**PF3D7_1470700 Asparagine-rich protein, Plasmodium falciparum [Q8IKD1]**

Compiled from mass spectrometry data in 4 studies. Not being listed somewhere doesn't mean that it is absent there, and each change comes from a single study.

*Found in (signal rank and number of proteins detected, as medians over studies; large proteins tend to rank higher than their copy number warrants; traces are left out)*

- gametocytes	no. 720 of 4300 (1 study)
- cultured cells	no. 1600 of 3800 (2 studies, 1500 to 1700)
- stage V gametocytes	no. 1400 of 2300 (1 study)
- asexual blood stage (Plasmodium falciparum with Homo sapiens)	no. 2200 of 5900 (1 study)